# At4g32870 (At4g32870), Arabidopsis thaliana

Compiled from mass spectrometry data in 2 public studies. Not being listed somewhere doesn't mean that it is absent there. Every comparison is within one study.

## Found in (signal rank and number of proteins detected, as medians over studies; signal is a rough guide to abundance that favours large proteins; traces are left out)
• seedling [no. 4000 of 6100 (1 study)]

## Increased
• carbon starvation vs control with carbon, in Arabidopsis thaliana Col-0 plants: 2x (n=4)
• carbon starvation vs control with carbon, in atg5 knockout, in Arabidopsis thaliana plants: 9.3x (n=4)
• carbon starvation vs control with carbon, in atg7 knockout, in Arabidopsis thaliana plants: 10x (n=4)
• carbon starvation vs control with carbon, in atg8 nine-gene mutant, in Arabidopsis thaliana plants: quantified only in atg8 carbon starvation (n=4)